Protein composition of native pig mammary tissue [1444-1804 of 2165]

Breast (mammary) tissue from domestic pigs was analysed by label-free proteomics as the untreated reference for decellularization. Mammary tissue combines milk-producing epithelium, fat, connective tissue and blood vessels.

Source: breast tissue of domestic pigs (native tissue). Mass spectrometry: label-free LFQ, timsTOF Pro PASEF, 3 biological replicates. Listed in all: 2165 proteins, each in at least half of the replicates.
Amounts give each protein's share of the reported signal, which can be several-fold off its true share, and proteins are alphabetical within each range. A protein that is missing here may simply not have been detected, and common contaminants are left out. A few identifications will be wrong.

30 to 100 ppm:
Symbol	Accession	Protein name
A0A287A2E2	A0A287A2E2	Methyltransf_11 domain-containing protein
A0A5G2R2W7	A0A5G2R2W7	EGF-like domain-containing protein
AARSD1	A0A287BF30	Alanyl-tRNA editing protein Aarsd1
ABHD12B	I3LFG5	Abhydrolase domain containing 12B
ABHD5	F1SRD1	1-acylglycerol-3-phosphate O-acyltransferase ABHD5
ACADVL	F1ST43	Acyl-CoA dehydrogenase very long chain
ACTL6A	A0A287A2P6	Actin like 6A
ACTR3B	F1SSP6	Actin-related protein 3B isoform 1
ADIRF	A0A287ACN2	Adipogenesis regulatory factor
ADRM1	A0A287BCD1	RPN13_C domain-containing protein
ADSS1	A0A287BAF3	Adenylosuccinate synthetase isozyme 1
AIMP1	A0A5K1VI30	Aminoacyl tRNA synthetase complex interacting multifunctional protein 1
AK3	F1SK45	Nucleoside-diphosphate kinase
AKT1	A0A287AR39	RAC-PK-alpha
ALCAM	A0A287AT81	Activated leukocyte cell adhesion molecule
AMDHD2	A0A5G2QBQ8	N-acetylglucosamine-6-phosphate deacetylase
ANGPTL2	A8BV05	Angiopoietin like 2
ANKRD35	F1SDE0	Ankyrin repeat domain 35
ANO10	F1SRD2	Anoctamin
AP3D1	A0A5G2R8H5	AP-3 complex subunit delta
APOD	A0A287BS37	Apolipoprotein D
ARAP1	A0A5G2QW53	ArfGAP with RhoGAP domain, ankyrin repeat and PH domain 1
ARF6	Q007T5	ADP-ribosylation factor 6
ARHGEF10L	A0A286ZZ99	Rho guanine nucleotide exchange factor 10 like
ARPC1A	F1REX9	Actin-related protein 2/3 complex subunit
ASAH1	A0A5G2R312	N-acylsphingosine amidohydrolase 1
ASS1	A0A287AK65	Argininosuccinate synthase
ATP2A1	A0A287APK5	Calcium-transporting ATPase
ATP6V0D1	A0A5G2QDQ1	V-type proton ATPase subunit
ATP6V1B2	F1RMZ8	Vacuolar proton pump subunit B
ATP6V1D	A0A286ZJL5	V-type proton ATPase subunit D
ATP6V1E1	A0A287AIQ8	Uncharacterized protein
ATP6V1H	I3LQB3	V-type proton ATPase subunit H
BASP1	A0A287ALA0	Uncharacterized protein
BPNT1	A0A287A5D6	3(2), 5-bisphosphate nucleotidase 1
BTF3	F2Z5H8	Transcription factor BTF3
BTN1A1	A0A5K1U1P1	Butyrophilin subfamily 1 member A1
BZW2	A0A287AEC0	Basic leucine zipper and W2 domains 2
CAB39	A0A287AUZ3	Calcium binding protein 39
CAD	I3LLT2	Aspartate carbamoyltransferase
CARM1	A0A286ZLV5	Coactivator-associated arginine methyltransferase 1
CBR3	F1SGX4	Carbonyl reductase 3
CD109	F1RQH9	CD109 molecule
CD276	A0A287AJ27	CD276 molecule
CD5L	A0A287AE58	CD5 molecule like
CDH5	A0A287AGS7	Cadherin-5
CDK5RAP3	F1RWH6	CDK5 regulatory subunit associated protein 3
CENPV	A0A5G2R844	Centromere protein V
CEP192	A0A287ANM0	Centrosomal protein 192
CERS2	F1SS96	Ceramide synthase 2
CHD4	A0A287AAA4	DNA helicase
CHP1	A0A5G2RCD1	Calcineurin like EF-hand protein 1
CHTOP	F1SFU9	Chromatin target of PRMT1
CLPTM1	A0A5G2QHL1	CLPTM1 regulator of GABA type A receptor forward trafficking
CLUH	A0A286ZPZ5	Clustered mitochondria protein homolog
CNN2	A0A5G2RBX4	Calponin
COL5A3	F1S3G7	Collagen type V alpha 3 chain
COPG2	A0A5G2R404	Coatomer subunit gamma
COPS3	A0A286ZM16	COP9 signalosome complex subunit 3
COPS5	A0A287A976	COP9 signalosome subunit 5
COPS6	A7TX81	COP9 signalosome complex subunit 6
CPB2	A0A5G2QH75	Carboxypeptidase B2
CPSF6	A0A287A5N6	Cleavage and polyadenylation specificity factor subunit 6
CPT1A	F1RY67	Carnitine O-palmitoyltransferase
CRTAP	I3L6R1	Cartilage-associated protein
CSNK2A2	A0A287B496	Casein kinase 2 alpha 2
CSRP1	A0A5G2QQY5	Cysteine and glycine rich protein 1
CTTN	A0A287BKR0	Cortactin
CUL2	F1RUR7	Cullin 2
CUL3	A0A287A2J9	Cullin 3
CYFIP2	A0A5G2QEM2	Cytoplasmic FMR1 interacting protein 2
CYP2A19	A0A287AQ91	Cytochrome P450 family 2 subfamily A member 19
DAG1	A0A286ZY59	Alpha-dystroglycan
DBI	P12026	Acyl-CoA-binding protein
DCPS	Q8MIZ3	m7GpppX diphosphatase
DCTN4	I3LJS5	Dynactin subunit 4
DLG1	A0A5G2R3E2	Discs large MAGUK scaffold protein 1
DNAJA2	K7GPK2	DnaJ heat shock protein family (Hsp40) member A2
DNM1	A0A5G2R9W3	Dynamin GTPase
DPP3	A0A5G2RH47	Dipeptidyl peptidase 3
DPP7	A0A5G2QK18	Dipeptidyl peptidase 7
DRG2	A0A5G2RDZ5	Developmentally regulated GTP binding protein 2
DST	A0A287B9J3	Uncharacterized protein
DYNC1LI1	A0A287AIW3	Dynein light intermediate chain
ECHDC2	A0A5G2R1W5	Enoyl-CoA hydratase domain containing 2
EIF1	A0A5G2QLD8	Eukaryotic translation initiation factor 1
EIF2B2	A0A287ATH2	Eukaryotic translation initiation factor 2B subunit beta
EIF4E2	A0A287AP19	Eukaryotic translation initiation factor 4E family member 2
EIF5B	I3L8K4	Eukaryotic translation initiation factor 5B
EML4	A0A5G2QY25	EMAP like 4
ENOPH1	A0A5G2QP77	Enolase-phosphatase 1
EPB41L3	A0A287AV71	Erythrocyte membrane protein band 4.1 like 3
EPN1	A0A286ZY48	Epsin 1
ERGIC1	A0A5G2QRC0	Endoplasmic reticulum-golgi intermediate compartment 1
ETF1	F2Z505	Eukaryotic peptide chain release factor subunit 1
EXOC2	A0A286ZZM4	Exocyst complex component 2
EXOC5	A0A287B635	Exocyst complex component 5
EXOC8	A0A287AA07	Exocyst complex component 8
FADD	Q56VC2	FAS-associated death domain protein
FAF2	A0A481A3E7	FAS-associated factor 2 isoform X1
FAM111A	A0A287A0S3	Family with sequence similarity 111 member A
FAM162A	I3LKD2	Family with sequence similarity 162 member A
FAM98A	F1S408	Family with sequence similarity 98 member A
FAM98B	A0A5G2R715	Family with sequence similarity 98 member B
FECH	F1S1X4	Ferrochelatase
FEN1	F1RKS3	Flap endonuclease 1
FGD4	A0A287BMW9	Dynamin-1-like protein
FKBP15	I3LVI2	Peptidylprolyl isomerase
FKBP7	F1RZD0	Peptidylprolyl isomerase
FKBP8	F1S912	Peptidylprolyl isomerase
FLII	A0A286ZRM3	FLII actin remodeling protein
FLOT1	A0A5S6GRJ5	Flotillin
FUBP1	A0A287ASG1	Far upstream element binding protein 1
G3BP2	A0A287AG37	G3BP stress granule assembly factor 2
GARS1	F1SII4	Diadenosine tetraphosphate synthetase
GATD3A	A0A5G2QJL9	Glutamine amidotransferase class 1 domain containing 3
GBA1	Q70KH2	Lysosomal acid glucosylceramidase
GBF1	F1S8S9	Golgi brefeldin A resistant guanine nucleotide exchange factor 1
GCDH	A0A286ZXI1	Glutaryl-CoA dehydrogenase, mitochondrial
GMPS	A0A5G2QSP9	GMP synthase (glutamine-hydrolyzing)
GNA13	A0A287A853	G protein subunit alpha 13
GNL1	I7GF95	Guanine nucleotide-binding protein-like 1
GNPDA1	A0A287AHC2	Glucosamine-6-phosphate isomerase
GNPNAT1	F1SFE4	Glucosamine 6-phosphate N-acetyltransferase
GPD1L	I3LLU0	Glycerol-3-phosphate dehydrogenase
GSR	A0A5G2QCU6	Glutathione-disulfide reductase
GSTO1	A0A5G2R1E6	Glutathione-dependent dehydroascorbate reductase
GSTZ1	A0A5G2QKN3	Glutathione S-transferase zeta 1
GTF2I	A0A287B4N0	General transcription factor IIi
HAL	F1SQR7	Histidine ammonia-lyase
HAPLN3	I3LJC9	Hyaluronan and proteoglycan link protein 3
HDAC1	F1SV88	Histone deacetylase 1
HEXB	A0A287A956	Beta-hexosaminidase
HK2	A0A5G2R6R1	Hexokinase
HM13	F1S7H6	Histocompatibility minor 13
HNMT	A0A287AA45	Histamine N-methyltransferase
HNRNPH2	A0A286ZWW2	Heterogeneous nuclear ribonucleoprotein H2
HTATSF1	I3LC46	HIV-1 Tat specific factor 1
IARS2	F1S9K1	Isoleucyl-tRNA synthetase
IBA57	F1S5S1	Iron-sulfur cluster assembly factor IBA57
IGF2R	A0A5G2R1Q1	Insulin like growth factor 2 receptor
IMPA1	A0A5G2Q9Z0	Inositol-1-monophosphatase
IRF3	K7GM32	Interferon regulatory factor 3
ISOC1	F1RKJ9	Isochorismatase domain containing 1
ISYNA1	A0A287BDF8	Inositol-3-phosphate synthase 1
ITIH5	A0A5G2QEG8	Inter-alpha-trypsin inhibitor heavy chain 5
KPNA4	A0A5G2R9L2	Importin subunit alpha
L3MBTL1	A0A5G2QSE6	Uncharacterized protein
LAMA3	F1SBB3	Laminin subunit alpha 3
LAMTOR1	A0A5G2R9M7	Late endosomal/lysosomal adaptor and MAPK and MTOR activator 1
LASP1	A0A287A8S0	LIM and SH3 domain protein 1
LETM1	K7GSE0	Leucine zipper-EF-hand-containing transmembrane protein 1
LGALS3BP	A0A287A604	Galectin-3-binding protein
LGMN	F1SD69	Legumain
LMF2	F1RXT9	Lipase maturation factor
LOC100626015	I3LLW7	SpaA domain-containing protein
LOC102162486	A0A287ARJ9	Uncharacterized protein
LOC106504547	A0A287AGW0	SERPIN domain-containing protein
LOC110256483	A0A287BA90	Uncharacterized protein
LOC110258309	A0A287BRF1	C1q domain-containing protein
LOC110258323	A0A5G2Q7Z2	Protein S100
LOC110259265	A0A287BIA5	Uncharacterized protein
LOC110259328	A0A286ZMH6	Docosahexaenoic acid omega-hydroxylase CYP4F3-like
LTBP1	F1S405	Latent transforming growth factor beta binding protein 1
LVRN	F1RLE3	Aminopeptidase
MAN2A1	A0A5G2R708	Alpha-mannosidase
MAPK14	A0A287AX01	Mitogen-activated protein kinase
MAPRE1	F6Q3L0	APC-binding protein EB1
MARS1	A0A286ZP57	Methionine--tRNA ligase, cytoplasmic
MAT2A	I3LJR6	S-adenosylmethionine synthase
MAT2B	A0A5G2QIU8	Methionine adenosyltransferase 2 subunit beta
MCAM	K7GKE2	Uncharacterized protein
MCCC1	A0A287BB12	Methylcrotonoyl-CoA carboxylase 1
MCM2	F1SPF3	DNA replication licensing factor MCM2
MCM5	A0A5G2RD38	DNA helicase
ME2	A0A5G2QSJ2	Malic enzyme
MECP2	A0A5G2QE26	Methyl-CpG-binding protein 2
MEMO1	F2Z5F8	Mediator of ErbB2-driven cell motility 1
METAP2	A0A5G2QYD4	Methionine aminopeptidase 2
MON2	A0A286ZSW3	Protein MON2 homolog
MPI	A0A287BL80	Mannose-6-phosphate isomerase
MT-CO1	O79876	Cytochrome c oxidase subunit 1
MTARC2	A0A481BCG1	Mitochondrial amidoxime reducing component 2
MTPN	K9IVW4	Myotrophin
MYBBP1A	A0A286ZYY8	MYB binding protein 1a
MYO1E	A0A5G2QRJ2	Myosin IE
NASP	I3LRP1	Nuclear autoantigenic sperm protein
NCKAP1	A0A5G2QKN1	NCK associated protein 1
NDRG2	A0A286ZIM7	Protein NDRG2
NDUFA4L2	F1SL75	NDUFA4 mitochondrial complex associated like 2
NDUFA6	F1SJP6	Complex I-B14
NDUFA8	A0A5G2QVE8	Complex I-19kD
NDUFB7	F1SCH1	Complex I-B18
NDUFV3	A0A287BEK4	Complex I-9kD
NHLRC2	F1S5H7	NHL repeat containing 2
NOP56	F1S895	NOP56 ribonucleoprotein
NPLOC4	A0A286ZWG1	NPL4 homolog, ubiquitin recognition factor
NPTN	A0A287BAZ0	Neuroplastin
NRDC	A0A287AKE0	Nardilysin convertase
NRP1	F1RVE6	Neuropilin
NSF	F1RRS3	Vesicle-fusing ATPase
NT5C2	A0A287BH12	5-nucleotidase, cytosolic II
NUDC	A0A287B8R2	Nuclear distribution protein C homolog
NUP133	A0A5G2QBV2	Nucleoporin 133
NUP155	A0A5G2QKF1	Nucleoporin 155
NUP214	F1S0W9	Nucleoporin 214
NUP58	A0A5G2QYG2	Nucleoporin 58
NUP62	A0A287AZ57	Nucleoporin 62
OAS1	Q29599	2'-5'-oligoadenylate synthase 1
OAS2	A0A5G2QPJ5	2-5 oligoadenylate synthase
OXSR1	A0A5G2Q8F9	Non-specific serine/threonine protein kinase
P15980	P15980	SLA class II histocompatibility antigen, DQ haplotype C alpha chain
PAFAH1B3	F1RGI2	Platelet activating factor acetylhydrolase 1b catalytic subunit 3
PAK2	F1SQW0	Non-specific serine/threonine protein kinase
PBXIP1	A0A287BL58	Pre-B-cell leukemia transcription factor-interacting protein 1 isoform 1
PCCB	A0A2C9F392	Propionyl-CoA carboxylase beta chain, mitochondrial
PDLIM2	F1RMA7	PDZ and LIM domain 2
PDLIM7	A0A287BEH6	PDZ and LIM domain 7
PDXDC1	A0A5G2R089	Uncharacterized protein
PECAM1	A0A287B901	Platelet endothelial cell adhesion molecule
PGAM5	A0A287AWT9	Uncharacterized protein
PICALM	A0A287B808	Phosphatidylinositol binding clathrin assembly protein
PITPNB	A0A5G2QMX1	Uncharacterized protein
PITRM1	A0A287BCS4	Pitrilysin metalloproteinase 1
PLIN5	F1S7K2	Perilipin 5
PLPBP	F1RX84	Pyridoxal phosphate homeostasis protein
PLSCR3	A0A287AHD9	Phospholipid scramblase
PLVAP	A0A287B8K4	Plasmalemma vesicle associated protein
PLXDC2	A0A287BE48	Plexin domain containing 2
PNPO	A0A5G2Q828	Pyridoxal 5-phosphate synthase
PPID	F1RTY6	Peptidylprolyl isomerase D
PPM1G	A0A5G2QCX4	Protein phosphatase, Mg2+/Mn2+ dependent 1G
PPP1R8	A0A5G2RJ31	Protein phosphatase 1 regulatory subunit 8
PPP6C	F2Z5N6	Serine/threonine-protein phosphatase
PPT1	A0A287AYH9	Palmitoyl-protein hydrolase 1
PRMT5	A0A287A456	Protein arginine N-methyltransferase 5
PRPF40A	F1RQH2	Pre-mRNA processing factor 40 homolog A
PRPF4B	F1RWZ2	PRP4 pre-mRNA-processing factor 4 homolog
PRPSAP2	A0A286ZL27	Pribosyltran_N domain-containing protein
PSIP1	A0A287BE52	PC4 and SFRS1 interacting protein 1
PSMB2	A0A5G2R6J1	Proteasome subunit beta
PSMB6	F1RFV5	Proteasome subunit beta
PSMD4	A0A288CG47	26S proteasome non-ATPase regulatory subunit 4
PSMD7	A0A287AEH0	Proteasome 26S subunit, non-ATPase 7
PSME3	A0A5G2R7W9	Proteasome activator complex subunit 3
PTDSS1	A0A287ACV5	L-serine-phosphatidylethanolamine phosphatidyltransferase
PTPN1	F6Q330	Tyrosine-protein phosphatase non-receptor type
PTPN11	A0A5G2QDD3	Tyrosine-protein phosphatase non-receptor type
RAB22A	A0A286ZUR9	RAB22A, member RAS oncogene family
RAB35	A0A287BFE6	RAB35, member RAS oncogene family
RAD23B	F1SP32	UV excision repair protein RAD23
RALY	A0A286ZYT0	RALY heterogeneous nuclear ribonucleoprotein
RAP1A	F2Z5K3	RAP1A, member of RAS oncogene family
RAP2A	Q06AU2	Ras-related protein Rap-2a
RBBP9	F1SBH3	Putative hydrolase RBBP9
RBM14	A0A287B401	RNA binding motif protein 14
RBP1	A0A5G2QTV7	FABP domain-containing protein
RCC2	F1SUQ8	Regulator of chromosome condensation 2
RIDA	A0A286ZNH3	2-iminobutanoate/2-iminopropanoate deaminase
ROCK1	A0A287ASJ3	Non-specific serine/threonine protein kinase
RPA1	F1RHH4	Replication protein A subunit
RPIA	F1STC1	Ribose-5-phosphate isomerase
RPL34	Q29223	Large ribosomal subunit protein eL34
RPRD1B	F2Z5H3	Regulation of nuclear pre-mRNA domain containing 1B
RRM1	A0A5G2QLB4	Ribonucleoside-diphosphate reductase
SACM1L	I3LJB6	Phosphatidylinositide phosphatase SAC1 isoform 1
SAFB	A0A286ZLW6	Scaffold attachment factor B
SAMM50	A0A5G2R4T0	SAMM50 sorting and assembly machinery component
SAP18	A0A480ULF1	18 kDa Sin3-associated polypeptide
SCCPDH	A0A5G2QKI4	Sacchrp_dh_NADP domain-containing protein
SCFD1	A0A5G2R8F9	Sec1 family domain containing 1
SCPEP1	F1RSC3	Carboxypeptidase
SDR16C5	D3K5L0	Short chain dehydrogenase/reductase family 16C member 5
SEC23IP	F1S409	SEC23 interacting protein
SEL1L	A0A5G2RLF0	SEL1L adaptor subunit of ERAD E3 ubiquitin ligase
SELENOI	I3L5E9	Selenoprotein I
SEPHS1	A0A286ZVF7	Selenide, water dikinase
SEPTIN10	A0A5G2R073	Septin
SEPTIN8	A0A5G2RND3	Septin
SF3B2	F1RU38	Splicing factor 3B subunit 2
SGPL1	A0A286ZW55	Sphingosine-1-phosphate lyase 1
SGTA	F1S8G6	Small glutamine rich tetratricopeptide repeat containing alpha
SH3GLB1	D0G7F3	Endophilin-B1
SLC16A1	M3UZ54	Monocarboxylate transporter 1
SLC25A12	I3L8T2	Solute carrier family 25 member 12
SLC3A2	I3LB80	Solute carrier family 3 member 2
SMARCD2	A0A5G2QSD5	SWIB domain-containing protein
SMARCE1	A0A5G2QNF3	SWI/SNF related, matrix associated, actin dependent regulator of chromatin, subfamily e, member 1
SMC3	A0A5G2QH30	Structural maintenance of chromosomes protein
SNRNP70	A0A287AJ85	U1 small nuclear ribonucleoprotein 70 kDa
SNRPB2	Q06A96	U1 small nuclear ribonucleoprotein A
SNRPD1	F2Z5G9	Small nuclear ribonucleoprotein Sm D1
SNX1	A0A5G2R6E9	Sorting nexin-1
SNX17	A0A5G2QP59	Sorting nexin-17
SNX4	A0A287A9C0	Sorting nexin 4
SNX9	A0A287AHV7	Sorting nexin
SORD	A0A287AT21	Sorbitol dehydrogenase
SPAG9	A0A287BLH2	C-Jun-amino-terminal kinase-interacting protein 4 isoform 1
SRM	I3LPB8	Spermidine synthase
SRP54	F2Z5M9	Signal recognition particle 54 kDa protein
SRPRA	A0A5G2QKU7	SRP receptor subunit alpha
SRPX	A0A5G2QHA9	Uncharacterized protein
SRRM1	A0A287ANS5	Serine and arginine repetitive matrix 1
SRSF10	A0A287B770	Serine and arginine rich splicing factor 10
SRSF5	A0A286ZX74	Serine and arginine rich splicing factor 5
STIM1	F1SUZ4	Stromal interaction molecule 1
STK24	A0A287B723	Serine/threonine kinase 24
SUN1	F1RIY7	Sad1 and UNC84 domain containing 1
SUPT16H	F1S8K5	FACT complex subunit
THEM5	F1ST19	Acyl-coenzyme A thioesterase THEM5
THOP1	A0A287AV25	Thimet oligopeptidase
TIMM50	A0A5G2RJB6	Mitochondrial import inner membrane translocase subunit TIM50
TJP1	A0A286ZRD4	Tight junction protein 1
TM9SF3	A0A5G2QAJ9	Transmembrane 9 superfamily member
TMED3	F1RKR4	Transmembrane p24 trafficking protein 3
TMEM205	F1SA12	Transmembrane protein 205
TMEM214	F1SDQ3	Transmembrane protein 214
TMLHE	A0A287BG99	Epsilon-trimethyllysine 2-oxoglutarate dioxygenase
TMX3	A0A5G2Q8S4	Thioredoxin related transmembrane protein 3
TPD52L2	A0A287B0P4	TPD52 like 2
TSN	A0A287AYW6	Component 3 of promoter of RISC
TXNRD1	A0A5G2QDB8	Thioredoxin-disulfide reductase
UBA3	A0A287AU03	NEDD8-activating enzyme E1 catalytic subunit
UBA5	A0A5G2RKR2	UFM1-activating enzyme
UBAP2L	I3LQ83	Ubiquitin associated protein 2 like
UBQLN1	A0A287B231	Ubiquilin 1
UBR4	F1SUQ5	Ubiquitin protein ligase E3 component n-recognin 4
UCHL5	A0A5G2R8I4	Ubiquitin carboxyl-terminal hydrolase
UFL1	I3LUL6	E3 UFM1-protein ligase 1
UGT1A6	F1SM17	UDPGT domain-containing protein
USP15	I3LRX7	Ubiquitin carboxyl-terminal hydrolase
USP9X	F1RX17	Ubiquitinyl hydrolase 1
VAPA	A0A287AC42	VAMP associated protein A
VASP	A0A286ZJ91	Vasodilator stimulated phosphoprotein
VDAC3	Q29380	Non-selective voltage-gated ion channel VDAC3
VPS26B	A0A287AXM4	Uncharacterized protein
VPS45	A0A5G2RBM7	Vacuolar protein sorting 45 homolog
WASF2	F1STN6	Wiskott-Aldrich syndrome protein family member
WDR61	F1RKU4	WD repeat domain 61
XRCC5	F1SS19	X-ray repair cross-complementing protein 5
YARS1	I3L804	Tyrosine--tRNA ligase
ZBTB22	A0A287A1Y1	Ig-like domain-containing protein

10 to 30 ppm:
Symbol	Protein id	Protein name
ABCF1	Q767L0	ATP-binding cassette sub-family F member 1
APOC2	A0A286ZPG0	Apolipoprotein C-II
C16H5orf51	A0A287A4F4	Chromosome 16 C5orf51 homolog
COPS7A	A0A286ZQZ3	COP9 signalosome subunit 7A
DDX19B	A0A286ZLR1	Uncharacterized protein
DKC1	A0A287ADD4	Dyskerin pseudouridine synthase 1
DNAJB1	F1SCF5	DnaJ heat shock protein family (Hsp40) member B1
FSTL1	A0A287AZC9	Follistatin like 1
MOB1A	A0A287AXK4	MOB kinase activator 1A
MTA1	A0A5G2QVV5	Metastasis associated 1
PNPLA2	A0A5G2QH60	Patatin like phospholipase domain containing 2
PPM1B	A0A5G2QC54	Protein-serine/threonine phosphatase
RRAGC	A0A5G2QU64	Ras-related GTP-binding protein
SLMAP	A0A287AKQ1	Sarcolemma associated protein
SPTLC1	A0A5G2R287	Serine palmitoyltransferase long chain base subunit 1
STX12	A0A5G2QFC9	Syntaxin 12
THYN1	I3LC77	Thymocyte nuclear protein 1
TUBG1	A0A480IMX3	Tubulin gamma chain
VPS25	A0A287AAM6	ESCRT-II complex subunit VPS25